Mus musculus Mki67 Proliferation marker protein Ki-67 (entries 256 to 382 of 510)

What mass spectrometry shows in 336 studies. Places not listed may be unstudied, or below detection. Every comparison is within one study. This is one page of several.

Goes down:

- Foxk1 knockout vs wild type, CD3/CD28 stimulation for 24 h [CD8+ T cells from wild-type mice]: 1.8× (n=4)
- C. rodentium-attached vs non-attached cells, wild-type infection at 6 dpi [EpCAM+ colonic epithelial cells sorted from distal colon of C57BL/6 mice]: 2.8× (n=3)
- C. rodentium-attached vs non-attached cells, CRM12 infection at 6 dpi [EpCAM+ colonic epithelial cells sorted from distal colon of C57BL/6 mice]: 1.9× (n=3)
- Ctu1 knockout vs control, both DMSO [mouse EPP2 pancreatic cancer cells with doxycycline-induced Cas9]: 1.7× (n=5)
- Elp3 knockout vs control, both DMSO [mouse EPP2 pancreatic cancer cells with doxycycline-induced Cas9]: 2.3× (n=5)
- 50 nM rapamycin (40 h) vs DMSO in control cells [mouse EPP2 pancreatic cancer cells with doxycycline-induced Cas9]: 1.7× (n=5)
- Ctu1 knockout vs control, both with 50 nM rapamycin [mouse EPP2 pancreatic cancer cells with doxycycline-induced Cas9]: 2.6× (n=5); this study has 3 more such comparisons
- 72 h vs 0 h [mouse embryonic stem cell-derived gastruloids]: 1.5× (n=3)
- day 4 neutrophils vs day 0 progenitors, control cells [neutrophils differentiated from mouse Hoxb8 cells for 4 days vs mouse Hoxb8 cell-derived progenitors, before differentiation]: 1.6× (n=3)
- differentiated enterocyte-like state (Wnt inhibition with IWP-2) vs crypt-like state (Wnt stimulation with CHIR99021) [mini-gut organoids grown from mouse Lgr5+ intestinal stem cells in Matrigel]: 5.8× (n=3)
- differentiated (Wnt inhibition, IWP-2) vs crypt-like (Wnt stimulation, CHIR99021) [mini-gut organoids grown in Matrigel from mouse Lgr5+ intestinal stem cells]: 5.7× (n=3)
- 4-OHT-induced Cdk8 deletion (Cdk8/19 knockout) vs ethanol vehicle [small intestinal organoids from VillinCreER T2 Cdk8 flox/flox Cdk19 knockout mice]: 1.7× (n=3)
- Mycobacterium tuberculosis infection (MOI 5, 24 h) vs uninfected [J774.2 mouse macrophage cells]: 1.5× (n=3)
- ethanol vs untreated, in wild-type cells [mouse kidney medullary (KM) cells]: quantified only in WT untreated (n=3)
- ethanol vs untreated, in Bbs4 knockout cells [mouse kidney medullary (KM) cells]: quantified only in Bbs4 KO untreated (n=3)
- Slc33a1 knockout with empty vector vs Slc33a1 cDNA add-back [Slc33a1 knockout KPK mouse lung cancer cells]: 1.5× (n=3)
- NPLC0393 vs no NPLC0393, both with CCl4 [liver of male C57BL/6 mice]: 1.8× (n=3)
- 32 °C vs 37 °C, both in 350 mOsm/l medium [quiescent primary lung fibroblasts from mice, grown to confluence in culture]: 1.7× (n=2)
- cisplatin-treated alveolar lesions vs vehicle-treated central lesions [microdissected small cell lung cancer tumor areas from formalin-fixed lungs of RPF genetically engineered mice]: 2.4× (n=3)
- Neisseria OMVs (50 µg/mL, 24 h) vs PBS [mouse macrophages in culture]: 16× (n=3)
- LPS (100 ng/ml, 24 h) vs untrained [macrophages differentiated in culture from mouse Hoxb8 progenitors with M-CSF]: 3.7× (n=4)
- poly(I:C) (10 µg/ml, 24 h) vs untrained [macrophages differentiated in culture from mouse Hoxb8 progenitors with M-CSF]: 4.1× (n=4)
- IgE, IL-4 and IL-33 vs untreated [cultured primary mouse mast cells]: 2.1× (n=4)
- CpG vs mock [MutuDC dendritic cell line from mouse]: 1.5× (n=3)
- E17 vs E15.5 [polysome fraction from neocortex of CD-1 mice]: 3.1× (n=3)
- valinomycin vs vehicle [mouse NIH-3T3 fibroblasts]: 6.7× (n=3)
- cycloheximide vs control [mouse NIH/3T3 fibroblasts]: 5.5× (n=4)
- ERK inhibitor (24 h) vs DMSO [primary myoblasts isolated from mouse gastrocnemius muscle and expanded in culture]: 33× (n=3)
- IFN-γ activation vs resting [phagosomes isolated from RAW264.7 mouse macrophages]: 31× (n=3)
- LPS vs untreated, in ROSA control knockout cells [RAW264.7-Dox-Cas9 mouse macrophage cells with Cas9 induced by doxycycline]: 3.3× (n=3)
- Mycobacterium abscessus infection vs uninfected [microvesicles isolated from culture medium of mouse RAW 264.7 macrophages]: 8.5× (n=3)
- imiquimod with vehicle gel vs vehicle gel only [back skin of adult mice]: 1.6× (n=6)
- zygotene vs leptotene spermatocytes [sorted male germ cells from mouse testis]: 3× (n=3)
- 4 weeks vs 1 week of age [spleen of C57BL/6J mice]: 2.6× (n=10)
- 8 weeks vs 4 weeks of age [spleen of C57BL/6J mice]: 2.8× (n=10)
- IL-1β and IL-23 (psoriatic) vs IL-7 alone (homeostatic) [in vitro-expanded IL-17-producing γδ T cells from mouse lymph nodes]: 1.7× (n=12)

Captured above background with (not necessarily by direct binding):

- SMNDC1 pull-down vs control pull-down [alpha-TC1.6 mouse pancreatic alpha cells]: quantified only in SMNDC1 IP (n=2)
- 3xHA-E2F6 pull-down vs control pull-down [anti-HA pull-downs from nuclear extracts of mouse E14TG2a embryonic stem cells]: 6.1× (n=5)
- anti-GR pull-down vs IgG pull-down, in wild-type cells [anti-GR ChIP pull-downs from mouse embryonic fibroblasts]: 2.7× (n=3)
- EdU pulse vs DMSO control, harvested immediately [streptavidin pull-downs of EdU-labelled DNA-bound proteins from murine polyomavirus-infected C57 mouse embryonic fibroblasts]: 54× (n=5)
- EdU pulse-chase (2 h) vs DMSO control with 2 h chase [streptavidin pull-downs of EdU-labelled DNA-bound proteins from murine polyomavirus-infected C57 mouse embryonic fibroblasts]: 33× (n=5)
- CBX1 reader-BASU pull-down vs nuclear BASU alone [streptavidin pull-downs of nuclear lysates from mouse embryonic stem cells expressing BASU-tagged constructs]: 5.9× (n=4)
- CBX7 reader-BASU pull-down vs nuclear BASU alone [streptavidin pull-downs of nuclear lysates from mouse embryonic stem cells expressing BASU-tagged constructs]: 4.2× (n=4)
- MBD1 MBD reader-BASU pull-down vs nuclear BASU alone [streptavidin pull-downs of nuclear lysates from mouse embryonic stem cells expressing BASU-tagged constructs]: 2.7× (n=4)
- flow-sorted mitotic chromosomes vs mitotic lysate pellet [mitotic lysate pellet of metaphase-arrested mouse E14Tg2a embryonic stem cells]: 9.1× (n=3)
- FLAG-Eif4a2 isoform 1 pull-down vs empty FLAG vector [anti-FLAG pull-downs from Eif4a2-knockout mouse embryonic stem cells]: 3.4× (n=3)
- TET1 pull-down from wild-type cells vs Tet1 knockout cells [anti-TET1 ChIP-MS pull-downs from mouse embryonic stem cells grown in serum plus LIF]: 2.2× (n=3)
- biotin-MBD2a pull-down vs control pull-down [streptavidin pull-downs from nuclear extracts of mouse embryonic stem cells]: 4.6× (n=3)
- TELS1-V5-GFP induced pull-down vs uninduced control pull-down [GFP-trap pull-downs from mouse embryonic stem cells carrying inducible TELS1-V5-GFP]: quantified only in TELS1 induced (n=2)
- MCM2-TurboID pull-down vs control [streptavidin pull-downs of biotinylated proteins from S-phase synchronized mouse NIH3T3 cells]: 670× (n=2)
- POLE3-TurboID pull-down vs control [streptavidin pull-downs of biotinylated proteins from S-phase synchronized mouse NIH3T3 cells]: 2400× (n=2)
- POLE4-TurboID pull-down vs control [streptavidin pull-downs of biotinylated proteins from S-phase synchronized mouse NIH3T3 cells]: 870× (n=2)
- double-stranded ISD vs single-stranded ISD DNA [nucleic acid affinity pull-downs from lysates of mouse RAW 264.7 macrophages]: 2.1× (n=4)

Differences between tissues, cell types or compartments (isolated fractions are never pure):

- FnBPA5-positive vs FnBPA5-negative regions [Salmonella-infected cecal mucosa of adult C57BL/6 mice, laser-capture microdissected, day 3 after infection]: 4.5× lower (n=4)
- secretory progenitors and deep crypt secretory cells vs stem cells [Mus musculus]: 10× lower (n=3)
- nuclear extract vs cytosolic fraction [fractions of E14 mouse embryonic stem cells]: 32× higher (n=2)
- BFP-positive vs reporter-negative cells [FACS-sorted cells from mouse embryonic stem cell-derived gastruloids]: 1.5× lower (n=3)
- villi vs crypts, both pair-fed [Mus musculus]: 1.9× lower (n=7)
- nucleus vs whole cell input [mouse neural stem cells]: 17× higher (n=4)
- nucleus vs cytosol [mouse neural stem cells]: 11× higher (n=4)
- pDC vs cDC1 [Mus musculus]: 5× lower (n=4)
- pDC vs cDC2 [Mus musculus]: 5.9× lower (n=4)
- TIS vs parental cell lysate [Mus musculus T-cell blasts]: 3.9× lower (n=3)
- TIS vs parental cell lysate [Mus musculus T-cell blasts]: 3.7× lower (n=3)
- exosomes vs parental cell lysate [Mus musculus T-cell blasts]: 6.8× lower (n=3)
- CD8+ vs CD4+ T-cell blast lysate [Mus musculus T-cell blasts]: 1.5× lower (n=3)

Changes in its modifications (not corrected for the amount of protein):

- S1000 phosphorylation (E9PVX6): JAK2 V617F vs wild-type JAK2, both untreated [mouse Ba/F3 pro-B cells expressing JAK2]: 1.8× higher (n=4)
- S1000 phosphorylation (E9PVX6): day 3 vs day 1 after plating, wild-type Erk1 [mouse NIH3T3 cell clones stably expressing human Erk1]: 4× lower (n=3)
- S1000 phosphorylation (E9PVX6): day 3 vs day 1 after plating, Erk1 R84H [mouse NIH3T3 cell clones stably expressing human Erk1]: 6.1× lower (n=3)
- S1000 phosphorylation (E9PVX6): BVD-523 vs no inhibitor, Erk1 R84S, day 3 [mouse NIH3T3 cell clones stably expressing human Erk1]: 2.5× lower (n=3)
- S1114 phosphorylation (E9PVX6): EPO vs untreated, wild-type JAK2 [mouse Ba/F3 pro-B cells expressing JAK2]: 3.6× lower (n=4)
- S1114 phosphorylation (E9PVX6): quizartinib (24 h) vs untreated [mouse Ba/F3 cells expressing FLT3-ITD with the insertion in the juxtamembrane domain]: 2× lower (n=4)
- S1152 phosphorylation (E9PVX6): ruxolitinib and EPO vs EPO alone, wild-type JAK2 [mouse Ba/F3 pro-B cells expressing JAK2]: 1.5× lower (n=4)
- S1152 phosphorylation (E9PVX6): MEK inhibitor vs DMSO [mouse Ba/F3 pro-B cells expressing JAK2 V617F]: quantified only in DMSO (n=4)
- S1152 phosphorylation (E9PVX6): HBSS starvation (1 h) vs fed DMEM, in ULK1-re-expressing cells [ULK1/ULK2 double knockout mouse embryonic fibroblasts]: 2× lower (n=5)
- S1187 phosphorylation (E9PVX6): JAK2 V617F vs wild-type JAK2, both untreated [mouse Ba/F3 pro-B cells expressing JAK2]: 3.6× higher (n=4)
- S1187 phosphorylation (E9PVX6): HBSS starvation (1 h) vs fed DMEM, in ULK1-re-expressing cells [ULK1/ULK2 double knockout mouse embryonic fibroblasts]: 1.7× lower (n=5)
- S1187 phosphorylation (E9PVX6): 72 h of epiblast-like cell induction vs untreated [mouse embryonic stem cells (E14TG2a) differentiated towards epiblast-like cells]: 4.2× higher (n=4)
- S1189 phosphorylation (E9PVX6): JAK2 V617F vs wild-type JAK2, both untreated [mouse Ba/F3 pro-B cells expressing JAK2]: 2.3× higher (n=4)
- S1189 phosphorylation (E9PVX6): Ybx1 shRNA knockdown vs non-targeting shRNA [mouse Ba/F3 pro-B cells expressing JAK2 V617F]: quantified only in Ybx1 knockdown (n=4)
- S1189 phosphorylation (E9PVX6): quizartinib (24 h) vs untreated [mouse Ba/F3 cells expressing FLT3-ITD with the insertion in the tyrosine kinase domain]: 4.6× higher (n=4)
- S1246 phosphorylation (E9PVX6): JAK2 V617F vs wild-type JAK2, both untreated [mouse Ba/F3 pro-B cells expressing JAK2]: 2.2× higher (n=4)
- S125 phosphorylation (E9PVX6): quizartinib (24 h) vs untreated [mouse Ba/F3 cells expressing FLT3-ITD with the insertion in the juxtamembrane domain]: 2.6× lower (n=4)
- S125 phosphorylation (E9PVX6): 4OHT induction of cRAF-ErT2 (2 h) vs non-induced, both with DMSO [Erk1-knockout, Erk2-null mouse embryonic stem cells expressing analogue-sensitive Erk2 Q103A and inducible cRAF-ErT2]: 1.9× higher (n=3)
- S125 phosphorylation (E9PVX6): 1-NM-PP1 vs DMSO pretreatment, both with 4OHT induction [Erk1-knockout, Erk2-null mouse embryonic stem cells expressing analogue-sensitive Erk2 Q103A and inducible cRAF-ErT2]: 2.1× lower (n=3)
- S125 phosphorylation (E9PVX6): Fgfr2 lacking exon 18 overexpression vs GFP [mouse NMuMG mammary epithelial cells stably expressing the indicated construct]: 2.1× lower (n=4)
- S125 and/or S128 phosphorylation (E9PVX6): 450 mOsm/l medium vs 350 mOsm/l control, both at 37 °C [quiescent primary lung fibroblasts from mice, grown to confluence in culture]: 2.2× lower (n=2)
- S125 and/or S128 phosphorylation (E9PVX6): 32 °C vs 37 °C, both in 350 mOsm/l medium [quiescent primary lung fibroblasts from mice, grown to confluence in culture]: 2.2× lower (n=2)
- S125 and/or S128 phosphorylation (E9PVX6): day 3 vs day 1 after plating, Erk1 R84S [mouse NIH3T3 cell clones stably expressing human Erk1]: 2.9× lower (n=3)
- S128 phosphorylation (E9PVX6): quizartinib (1.5 h) vs untreated [mouse Ba/F3 cells expressing FLT3-ITD with the insertion in the juxtamembrane domain]: 3.1× lower (n=4)
- S128 phosphorylation (E9PVX6): quizartinib (24 h) vs untreated [mouse Ba/F3 cells expressing FLT3-ITD with the insertion in the juxtamembrane domain]: 3.1× lower (n=4)
- S128 phosphorylation (E9PVX6): 1-NM-PP1 vs DMSO pretreatment, both with 4OHT induction [Erk1-knockout, Erk2-null mouse embryonic stem cells expressing analogue-sensitive Erk2 Q103A and inducible cRAF-ErT2]: 1.6× lower (n=3)
- S1306 and/or T1307 phosphorylation (E9PVX6): JAK2 V617F vs wild-type JAK2, both untreated [mouse Ba/F3 pro-B cells expressing JAK2]: 1.9× higher (n=4)
- S1342 phosphorylation (E9PVX6): Ybx1 shRNA knockdown vs non-targeting shRNA [mouse Ba/F3 pro-B cells expressing JAK2 V617F]: 2.3× higher (n=4)
- S1356 phosphorylation (E9PVX6): JAK2 V617F vs wild-type JAK2, both untreated [mouse Ba/F3 pro-B cells expressing JAK2]: 2.2× higher (n=4)
- S1356 phosphorylation (E9PVX6): EPO vs untreated, wild-type JAK2 [mouse Ba/F3 pro-B cells expressing JAK2]: 3.7× higher (n=4)
- S1356 phosphorylation (E9PVX6): ruxolitinib and EPO vs EPO alone, wild-type JAK2 [mouse Ba/F3 pro-B cells expressing JAK2]: 2.3× lower (n=4)
- S1356 phosphorylation (E9PVX6): 4OHT induction of cRAF-ErT2 (2 h) vs non-induced, both with DMSO [Erk1-knockout, Erk2-null mouse embryonic stem cells expressing analogue-sensitive Erk2 Q103A and inducible cRAF-ErT2]: 1.5× higher (n=3)
- S1366 phosphorylation (E9PVX6): 6 h of epiblast-like cell induction vs untreated [mouse embryonic stem cells (E14TG2a) differentiated towards epiblast-like cells]: 3.8× higher (n=4)
- S1366 phosphorylation (E9PVX6): 72 h of epiblast-like cell induction vs untreated [mouse embryonic stem cells (E14TG2a) differentiated towards epiblast-like cells]: 3.3× higher (n=4)
- S1371 phosphorylation (E9PVX6): Fgfr2 lacking exon 18 overexpression vs GFP [mouse NMuMG mammary epithelial cells stably expressing the indicated construct]: quantified only in GFP control (n=4)
- S1469 phosphorylation (E9PVX6): etoposide (0.5 µM, 4 h) vs untreated [mouse embryonic stem cells grown in SILAC medium]: 7.6× lower (n=2)
- S1488 phosphorylation (E9PVX6): 4OHT induction of cRAF-ErT2 (2 h) vs non-induced, both with DMSO [Erk1-knockout, Erk2-null mouse embryonic stem cells expressing analogue-sensitive Erk2 Q103A and inducible cRAF-ErT2]: 1.8× higher (n=3)
- S1587 phosphorylation (E9PVX6): TNF vs untreated, both insulin-stimulated [mouse 3T3-L1 adipocytes differentiated in culture]: 20× higher (n=4)
- S1587 phosphorylation (E9PVX6): TNF vs untreated, both unstimulated [mouse 3T3-L1 adipocytes differentiated in culture]: 7.1× higher (n=4)
- S1587 phosphorylation (E9PVX6): EPO vs untreated, wild-type JAK2 [mouse Ba/F3 pro-B cells expressing JAK2]: 2.7× higher (n=4)
- S1587 phosphorylation (E9PVX6): ruxolitinib and EPO vs EPO alone, wild-type JAK2 [mouse Ba/F3 pro-B cells expressing JAK2]: 5.5× lower (n=4)
- S1587 phosphorylation (E9PVX6): quizartinib (24 h) vs untreated [mouse Ba/F3 cells expressing FLT3-ITD with the insertion in the juxtamembrane domain]: 1.7× lower (n=4)
- S1587 phosphorylation (E9PVX6): day 3 vs day 1 after plating, wild-type Erk1 [mouse NIH3T3 cell clones stably expressing human Erk1]: 4.3× lower (n=3)
- S1587 phosphorylation (E9PVX6): day 3 vs day 1 after plating, Erk1 R84H [mouse NIH3T3 cell clones stably expressing human Erk1]: 6.4× lower (n=3)
- S1587 phosphorylation (E9PVX6): BVD-523 vs no inhibitor, Erk1 R84S, day 3 [mouse NIH3T3 cell clones stably expressing human Erk1]: 2.8× lower (n=3)
- S162 phosphorylation (E9PVX6): full-length Fgfr2 overexpression vs GFP [mouse NMuMG mammary epithelial cells stably expressing the indicated construct]: 2× lower (n=4)
- S162 phosphorylation (E9PVX6): Fgfr2 lacking exon 18 overexpression vs GFP [mouse NMuMG mammary epithelial cells stably expressing the indicated construct]: 2.3× lower (n=4)
- S1701 phosphorylation (E9PVX6): JAK2 V617F vs wild-type JAK2, both untreated [mouse Ba/F3 pro-B cells expressing JAK2]: quantified only in V617F untreated (n=4)
- S1704 phosphorylation (E9PVX6): ruxolitinib and EPO vs EPO alone, wild-type JAK2 [mouse Ba/F3 pro-B cells expressing JAK2]: 2.8× lower (n=4)
- S1704 phosphorylation (E9PVX6): 72 h of epiblast-like cell induction vs untreated [mouse embryonic stem cells (E14TG2a) differentiated towards epiblast-like cells]: 2.5× higher (n=4)
- S1734 phosphorylation (E9PVX6): 72 h of epiblast-like cell induction vs untreated [mouse embryonic stem cells (E14TG2a) differentiated towards epiblast-like cells]: 1.9× higher (n=4)
- S1772 phosphorylation (E9PVX6): EPO vs untreated, wild-type JAK2 [mouse Ba/F3 pro-B cells expressing JAK2]: 4.9× lower (n=4)
- S1825 phosphorylation (E9PVX6): ruxolitinib and EPO vs EPO alone, wild-type JAK2 [mouse Ba/F3 pro-B cells expressing JAK2]: 1.6× lower (n=4)
- S1825 phosphorylation (E9PVX6): Ybx1 shRNA knockdown vs non-targeting shRNA [mouse Ba/F3 pro-B cells expressing JAK2 V617F]: 1.6× higher (n=4)
- S1825 phosphorylation (E9PVX6): quizartinib (24 h) vs untreated [mouse Ba/F3 cells expressing FLT3-ITD with the insertion in the juxtamembrane domain]: 2.2× lower (n=4)
- S1825 phosphorylation (E9PVX6): 72 h of epiblast-like cell induction vs untreated [mouse embryonic stem cells (E14TG2a) differentiated towards epiblast-like cells]: 3.3× higher (n=4)
- S1825 phosphorylation (E9PVX6): day 3 vs day 1 after plating, wild-type Erk1 [mouse NIH3T3 cell clones stably expressing human Erk1]: 3.5× lower (n=3)
- S1825 phosphorylation (E9PVX6): day 3 vs day 1 after plating, Erk1 R84H [mouse NIH3T3 cell clones stably expressing human Erk1]: 3.7× lower (n=3)
- S1836 phosphorylation (E9PVX6): Ybx1 shRNA knockdown vs non-targeting shRNA [mouse Ba/F3 pro-B cells expressing JAK2 V617F]: 1.7× higher (n=4)
- S1836 phosphorylation (E9PVX6): 72 h of epiblast-like cell induction vs untreated [mouse embryonic stem cells (E14TG2a) differentiated towards epiblast-like cells]: 3.6× higher (n=4)
- S1841 phosphorylation (E9PVX6): EPO vs untreated, wild-type JAK2 [mouse Ba/F3 pro-B cells expressing JAK2]: 5.9× higher (n=4)